**rps15 (Small ribosomal subunit protein uS15c) in Glycine max [Q2PMN9]**

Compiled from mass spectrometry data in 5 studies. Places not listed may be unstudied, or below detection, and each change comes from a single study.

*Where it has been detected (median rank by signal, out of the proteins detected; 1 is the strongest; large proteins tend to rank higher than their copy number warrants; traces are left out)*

leaf  no. 840 of 4500 (2 studies, 710 to 970)
seed  no. 1800 of 3500 (1 study)
alternative protein food  no. 2300 of 4300 (1 study)
root  no. 3500 of 5500 (1 study)

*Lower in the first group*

first trifoliate leaves of soybean (Williams 82) seedlings grown hydroponically; low phosphate vs high phosphate: 1.6x (n=3)